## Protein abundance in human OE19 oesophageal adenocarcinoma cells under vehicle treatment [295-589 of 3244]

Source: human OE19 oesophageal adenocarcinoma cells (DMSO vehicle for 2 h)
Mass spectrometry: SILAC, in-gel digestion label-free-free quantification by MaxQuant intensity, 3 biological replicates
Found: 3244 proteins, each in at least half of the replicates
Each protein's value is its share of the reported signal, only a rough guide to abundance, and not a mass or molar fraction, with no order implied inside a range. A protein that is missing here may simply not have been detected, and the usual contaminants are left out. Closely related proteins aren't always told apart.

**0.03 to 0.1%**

| gene name | protein name |
| --- | --- |
| ACAA1 | 3-ketoacyl-CoA thiolase, peroxisomal |
| ACTA1/ACTC1/ACTG2/… | Actin, alpha skeletal muscle |
| AIMP1 | Aminoacyl tRNA synthase complex-interacting multifunctional protein 1 |
| AKR1C2 | Aldo-keto reductase family 1 member C2 |
| ANKRD12 | Ankyrin repeat domain-containing protein 12 |
| ANP32A | Acidic leucine-rich nuclear phosphoprotein 32 family member A |
| AP2B1 | AP-2 complex subunit beta |
| APMAP | Adipocyte plasma membrane-associated protein |
| ASAH1 | Acid ceramidase |
| ATP2A2 | Sarcoplasmic/endoplasmic reticulum calcium ATPase 2 |
| ATP5PO | ATP synthase peripheral stalk subunit OSCP, mitochondrial |
| CAPG | Macrophage-capping protein |
| CAPNS1 | Calpain small subunit 1 |
| CLEC3B | Tetranectin |
| COPB1 | Coatomer subunit beta |
| COPB2 | Coatomer subunit beta' |
| CSE1L | Exportin-2 |
| CTNNA1 | Catenin alpha-1 |
| DARS1 | Aspartate--tRNA ligase, cytoplasmic |
| DLD | Dihydrolipoyl dehydrogenase, mitochondrial |
| DLST | Dihydrolipoyllysine-residue succinyltransferase component of 2-oxoglutarate dehydrogenase complex, mitochondrial |
| DPP3 | Dipeptidyl peptidase 3 |
| ECH1 | Delta(3,5)-Delta(2,4)-dienoyl-CoA isomerase, mitochondrial |
| ECHS1 | Enoyl-CoA hydratase, mitochondrial |
| EIF2S1 | Eukaryotic translation initiation factor 2 subunit 1 |
| EIF3E | Eukaryotic translation initiation factor 3 subunit E |
| EIF4H | Eukaryotic translation initiation factor 4H |
| ERO1A | ERO1-like protein alpha |
| GART | Trifunctional purine biosynthetic protein adenosine-3 |
| GFPT1 | Glutamine--fructose-6-phosphate aminotransferase [isomerizing] 1 |
| GMDS | GDP-mannose 4,6 dehydratase |
| HADH | Hydroxyacyl-coenzyme A dehydrogenase, mitochondrial |
| HNRNPAB | Heterogeneous nuclear ribonucleoprotein A/B |
| HNRNPH1 | Heterogeneous nuclear ribonucleoprotein H |
| HNRNPR | Heterogeneous nuclear ribonucleoprotein R |
| HSD17B4 | Peroxisomal multifunctional enzyme type 2 |
| HSPA4 | Heat shock 70 kDa protein 4 |
| HSPB1 | Heat shock protein beta-1 |
| HSPH1 | Heat shock protein 105 kDa |
| ILF2 | Interleukin enhancer-binding factor 2 |
| IMMT | MICOS complex subunit MIC60 |
| IMPDH2 | Inosine-5'-monophosphate dehydrogenase 2 |
| LMNB1 | Lamin-B1 |
| MAPK1 | Mitogen-activated protein kinase 1 |
| MAPRE1 | Microtubule-associated protein RP/EB family member 1 |
| MCM7 | DNA replication licensing factor MCM7 |
| NAA15 | N-alpha-acetyltransferase 15, NatA auxiliary subunit |
| NACA | Nascent polypeptide-associated complex subunit alpha |
| NANS | N-acetylneuraminate-9-phosphate synthase |
| NCEH1 | Neutral cholesterol ester hydrolase 1 |
| NUDC | Nuclear migration protein nudC |
| OLA1 | Obg-like ATPase 1 |
| PDCD6IP | Programmed cell death 6-interacting protein |
| PFKP | ATP-dependent 6-phosphofructokinase, platelet type |
| PLS1 | Plastin-1 |
| PLS3 | Plastin-3 |
| PNP | Purine nucleoside phosphorylase |
| POR | NADPH--cytochrome P450 reductase |
| PPP1CA | Serine/threonine-protein phosphatase PP1-alpha catalytic subunit |
| PRKCSH | Glucosidase 2 subunit beta |
| PRODH | Proline dehydrogenase 1, mitochondrial |
| PSMA2 | Proteasome subunit alpha type-2 |
| PSMA7 | Proteasome subunit alpha type-7 |
| PSMC2 | 26S proteasome regulatory subunit 7 |
| PSMC5 | 26S proteasome regulatory subunit 8 |
| PSMC6 | 26S proteasome regulatory subunit 10B |
| PSMD11 | 26S proteasome non-ATPase regulatory subunit 11 |
| PSMD5 | 26S proteasome non-ATPase regulatory subunit 5 |
| PTPN14 | Tyrosine-protein phosphatase non-receptor type 14 |
| QARS1 | Glutamine--tRNA ligase |
| RAB5C | Ras-related protein Rab-5C |
| RAD23B | UV excision repair protein RAD23 homolog B |
| RALY | RNA-binding protein Raly |
| RANBP1 | Ran-specific GTPase-activating protein |
| RARS1 | Arginine--tRNA ligase, cytoplasmic |
| RPL19 | Large ribosomal subunit protein eL19 |
| RPL27 | Large ribosomal subunit protein eL27 |
| RPL35 | Large ribosomal subunit protein uL29 |
| RPL9 | Large ribosomal subunit protein uL6 |
| RPLP2 | Large ribosomal subunit protein P2 |
| RPS26/RPS26P11 | Small ribosomal subunit protein eS26 |
| RPS28 | Small ribosomal subunit protein eS28 |
| RPS5 | Small ribosomal subunit protein uS7 |
| S100A10 | Protein S100-A10 |
| SEPTIN2 | Septin-2 |
| SEPTIN7 | Septin-7 |
| SEPTIN9 | Septin-9 |
| SERBP1 | SERPINE1 mRNA-binding protein 1 |
| SND1 | Staphylococcal nuclease domain-containing protein 1 |
| SNRPA | U1 small nuclear ribonucleoprotein A |
| SORD | Sorbitol dehydrogenase |
| SRSF1 | Serine/arginine-rich splicing factor 1 |
| STARD10 | START domain-containing protein 10 |
| SYNGR2 | Synaptogyrin-2 |
| TMED10 | Transmembrane emp24 domain-containing protein 10 |
| TSPAN8 | Tetraspanin-8 |
| TST | Thiosulfate sulfurtransferase |
| TXNDC5 | Thioredoxin domain-containing protein 5 |
| UQCRC1 | Cytochrome b-c1 complex subunit 1, mitochondrial |
| UQCRC2 | Cytochrome b-c1 complex subunit 2, mitochondrial |
| VASP | Vasodilator-stimulated phosphoprotein |
| VAT1 | Synaptic vesicle membrane protein VAT-1 homolog |
| YARS1 | Tyrosine--tRNA ligase, cytoplasmic |
| YBX1 | Y-box-binding protein 1 |

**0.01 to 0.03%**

| gene | name |
| --- | --- |
| AARS1 | Alanine--tRNA ligase, cytoplasmic |
| ABCE1 | ATP-binding cassette sub-family E member 1 |
| ACTR2 | Actin-related protein 2 |
| ACTR3 | Actin-related protein 3 |
| AK1 | Adenylate kinase isoenzyme 1 |
| AKR1A1 | Aldo-keto reductase family 1 member A1 |
| ALDH18A1 | Delta-1-pyrroline-5-carboxylate synthase |
| ALDOC | Fructose-bisphosphate aldolase C |
| AP1B1 | AP-1 complex subunit beta-1 |
| APEX1 | DNA repair nuclease/redox regulator APEX1 |
| APRT | Adenine phosphoribosyltransferase |
| ARHGAP1 | Rho GTPase-activating protein 1 |
| ARL6IP5 | PRA1 family protein 3 |
| ARPC2 | Actin-related protein 2/3 complex subunit 2 |
| ARPC4 | Actin-related protein 2/3 complex subunit 4 |
| ASPH | Aspartyl/asparaginyl beta-hydroxylase |
| ATP6V1A | V-type proton ATPase catalytic subunit A |
| BZW2 | eIF5-mimic protein 1 |
| C1QBP | Complement component 1 Q subcomponent-binding protein, mitochondrial |
| CAPRIN1 | Caprin-1 |
| CAPZA1 | F-actin-capping protein subunit alpha-1 |
| CBX3 | Chromobox protein homolog 3 |
| CDC42 | Cell division control protein 42 homolog |
| CEACAM6 | Cell adhesion molecule CEACAM6 |
| CHD1L | Chromodomain-helicase-DNA-binding protein 1-like |
| CMPK1 | UMP-CMP kinase |
| COMT | Catechol O-methyltransferase |
| COPE | Coatomer subunit epsilon |
| COPZ1 | Coatomer subunit zeta-1 |
| CPNE1 | Copine-1 |
| CPNE3 | Copine-3 |
| CSNK2A1/CSNK2A3 | Casein kinase II subunit alpha |
| CSTB | Cystatin-B |
| CTSB | Cathepsin B |
| CTSE | Cathepsin E |
| CYB5B | Cytochrome b5 type B |
| CYP2S1 | Cytochrome P450 2S1 |
| DCXR | L-xylulose reductase |
| DDAH1 | N(G),N(G)-dimethylarginine dimethylaminohydrolase 1 |
| DDX1 | ATP-dependent RNA helicase DDX1 |
| DDX3X | ATP-dependent RNA helicase DDX3X |
| DECR1 | 2,4-dienoyl-CoA reductase [(3E)-enoyl-CoA-producing], mitochondrial |
| DHX15 | ATP-dependent RNA helicase DHX15 |
| DLAT | Dihydrolipoyllysine-residue acetyltransferase component of pyruvate dehydrogenase complex, mitochondrial |
| DNAJB1 | DnaJ homolog subfamily B member 1 |
| DNM1L | Dynamin-1-like protein |
| DNM2 | Dynamin-2 |
| EEF1E1 | Eukaryotic translation elongation factor 1 epsilon-1 |
| EFHD2 | EF-hand domain-containing protein D2 |
| EHD4 | EH domain-containing protein 4 |
| EIF2S2 | Eukaryotic translation initiation factor 2 subunit 2 |
| EIF3F | Eukaryotic translation initiation factor 3 subunit F |
| EIF3J | Eukaryotic translation initiation factor 3 subunit J |
| EIF4A3 | Eukaryotic initiation factor 4A-III |
| EIF4B | Eukaryotic translation initiation factor 4B |
| EIF5 | Eukaryotic translation initiation factor 5 |
| EIF5A/EIF5AL1 | Eukaryotic translation initiation factor 5A-1 |
| EIF6 | Eukaryotic translation initiation factor 6 |
| ELAVL1 | ELAV-like protein 1 |
| EPS8L2 | Epidermal growth factor receptor kinase substrate 8-like protein 2 |
| ERLIN2 | Erlin-2 |
| FABP5 | Fatty acid-binding protein 5 |
| FARSB | Phenylalanine--tRNA ligase beta subunit |
| FKBP11 | Peptidyl-prolyl cis-trans isomerase FKBP11 |
| FUBP1 | Far upstream element-binding protein 1 |
| G3BP1 | Ras GTPase-activating protein-binding protein 1 |
| G3BP2 | Ras GTPase-activating protein-binding protein 2 |
| GCLC | Glutamate--cysteine ligase catalytic subunit |
| GGH | Gamma-glutamyl hydrolase |
| GNB1 | Guanine nucleotide-binding protein G(I)/G(S)/G(T) subunit beta-1 |
| GPX2 | Glutathione peroxidase 2 |
| H2BC13/H2BC14/H2BC15/… | Histone H2B type 1-L |
| HNRNPL | Heterogeneous nuclear ribonucleoprotein L |
| HPRT1 | Hypoxanthine-guanine phosphoribosyltransferase |
| HSD17B10 | 3-hydroxyacyl-CoA dehydrogenase type-2 |
| HSDL2 | Hydroxysteroid dehydrogenase-like protein 2 |
| HSP90AB2P | Putative heat shock protein HSP 90-beta 2 |
| IPO5 | Importin-5 |
| IQGAP1 | Ras GTPase-activating-like protein IQGAP1 |
| KARS1 | Lysine--tRNA ligase |
| KHSRP | Far upstream element-binding protein 2 |
| KIFC1 | Kinesin-like protein KIFC1 |
| LAP3 | Cytosol aminopeptidase |
| LMNB2 | Lamin-B2 |
| LYZ | Lysozyme C |
| MCM3 | DNA replication licensing factor MCM3 |
| MIEN1 | Migration and invasion enhancer 1 |
| MT-CO2 | Cytochrome c oxidase subunit 2 |
| MTCH2 | Mitochondrial carrier homolog 2 |
| MYH9 | Myosin-9 |
| NAMPT | Nicotinamide phosphoribosyltransferase |
| NAP1L4 | Nucleosome assembly protein 1-like 4 |
| NAPA | Alpha-soluble NSF attachment protein |
| NAPG | Gamma-soluble NSF attachment protein |
| NARS1 | Asparagine--tRNA ligase, cytoplasmic |
| NHERF1 | Na(+)/H(+) exchange regulatory cofactor NHE-RF1 |
| NSF | Vesicle-fusing ATPase |
| OTUB1 | Ubiquitin thioesterase OTUB1 |
| PACS2 | Phosphofurin acidic cluster sorting protein 2 |
| PCBP2 | Poly(rC)-binding protein 2 |
| PCK2 | Phosphoenolpyruvate carboxykinase [GTP], mitochondrial |
| PDLIM1 | PDZ and LIM domain protein 1 |
| PDXK | Pyridoxal kinase |
| PEBP1 | Phosphatidylethanolamine-binding protein 1 |
| PEPD | Xaa-Pro dipeptidase |
| PFKL | ATP-dependent 6-phosphofructokinase, liver type |
| PGRMC1 | Membrane-associated progesterone receptor component 1 |
| PLEC | Plectin |
| POSTN | Periostin |
| PPA2 | Inorganic pyrophosphatase 2, mitochondrial |
| PRDX5 | Peroxiredoxin-5, mitochondrial |
| PRKCI | Protein kinase C iota type |
| PRMT1 | Protein arginine N-methyltransferase 1 |
| PSMA3 | Proteasome subunit alpha type-3 |
| PSMA4 | Proteasome subunit alpha type-4 |
| PSMA5 | Proteasome subunit alpha type-5 |
| PSMA6 | Proteasome subunit alpha type-6 |
| PSMB2 | Proteasome subunit beta type-2 |
| PSMB3 | Proteasome subunit beta type-3 |
| PSMB5 | Proteasome subunit beta type-5 |
| PSMB6 | Proteasome subunit beta type-6 |
| PSMC1 | 26S proteasome regulatory subunit 4 |
| PSMC3 | 26S proteasome regulatory subunit 6A |
| PSMC4 | 26S proteasome regulatory subunit 6B |
| PSMD13 | 26S proteasome non-ATPase regulatory subunit 13 |
| PSMD2 | 26S proteasome non-ATPase regulatory subunit 2 |
| PSMD3 | 26S proteasome non-ATPase regulatory subunit 3 |
| PSMD6 | 26S proteasome non-ATPase regulatory subunit 6 |
| PSME3 | Proteasome activator complex subunit 3 |
| PYCR1 | Pyrroline-5-carboxylate reductase 1, mitochondrial |
| PYGB | Glycogen phosphorylase, brain form |
| RAC1 | Ras-related C3 botulinum toxin substrate 1 |
| RAP1B/RAP1BL/RAP1A | Ras-related protein Rap-1b |
| RBMX/RBMXL1 | RNA-binding motif protein, X chromosome |
| RNF2/RING1 | E3 ubiquitin-protein ligase RING2 |
| RNH1 | Ribonuclease inhibitor |
| RPL12 | Large ribosomal subunit protein uL11 |
| RPL14 | Large ribosomal subunit protein eL14 |
| RPL15 | Large ribosomal subunit protein eL15 |
| RPL21 | Large ribosomal subunit protein eL21 |
| RPL22 | Large ribosomal subunit protein eL22 |
| RPL23 | Large ribosomal subunit protein uL14 |
| RPL27A | Large ribosomal subunit protein uL15 |
| RPL28 | Large ribosomal subunit protein eL28 |
| RPL29 | Large ribosomal subunit protein eL29 |
| RPL35A | Large ribosomal subunit protein eL33 |
| RPS12 | Small ribosomal subunit protein eS12 |
| RPS15 | Small ribosomal subunit protein uS19 |
| RPS15A | Small ribosomal subunit protein uS8 |
| RPS17 | Small ribosomal subunit protein eS17 |
| RTCB | RNA-splicing ligase RtcB homolog |
| SBDS | Ribosome maturation protein SBDS |
| SDCBP | Syntenin-1 |
| SEC61A1/SEC61A2 | Protein transport protein Sec61 subunit alpha isoform 1 |
| SERPINB6 | Serpin B6 |
| SLC1A5 | Neutral amino acid transporter B(0) |
| SLC25A1 | Tricarboxylate transport protein, mitochondrial |
| SLC25A13 | Electrogenic aspartate/glutamate antiporter SLC25A13, mitochondrial |
| SLC25A24 | Mitochondrial adenyl nucleotide antiporter SLC25A24 |
| SPCS2 | Signal peptidase complex subunit 2 |
| SPR | Sepiapterin reductase |
| SRI | Sorcin |
| SRSF2 | Serine/arginine-rich splicing factor 2 |
| SRSF7 | Serine/arginine-rich splicing factor 7 |
| SSB | Lupus La protein |
| SSBP1 | Single-stranded DNA-binding protein, mitochondrial |
| STT3A | Dolichyl-diphosphooligosaccharide--protein glycosyltransferase subunit STT3A |
| SUCLA2 | Succinate--CoA ligase [ADP-forming] subunit beta, mitochondrial |
| SUGT1 | Protein SGT1 homolog |
| TARS1 | Threonine--tRNA ligase 1, cytoplasmic |
| TCEA1 | Transcription elongation factor A protein 1 |
| TDRD15 | Tudor domain-containing protein 15 |
| TECR | Very-long-chain enoyl-CoA reductase |
| TES | Testin |
| THBS1 | Thrombospondin-1 |
| TMPO | Lamina-associated polypeptide 2, isoform alpha |
| TOMM70 | Mitochondrial import receptor subunit TOM70 |
| TPD52 | Tumor protein D52 |
| TPD52L2 | Tumor protein D54 |
| TRAP1 | Heat shock protein 75 kDa, mitochondrial |
| TRIM25 | E3 ubiquitin/ISG15 ligase TRIM25 |
| TRIM28 | Transcription intermediary factor 1-beta |
| TUBA4A | Tubulin alpha-4A chain |
| TUBB1 | Tubulin beta-1 chain |
| TUBB2A/TUBB2B | Tubulin beta-2A chain |
| UBE2V1 | Ubiquitin-conjugating enzyme E2 variant 1 |
| UQCRFS1/UQCRFS1P1 | Cytochrome b-c1 complex subunit Rieske, mitochondrial |
| USP5 | Ubiquitin carboxyl-terminal hydrolase 5 |
| VDAC3 | Non-selective voltage-gated ion channel VDAC3 |
| VPS35 | Vacuolar protein sorting-associated protein 35 |
| WDR55 | WD repeat-containing protein 55 |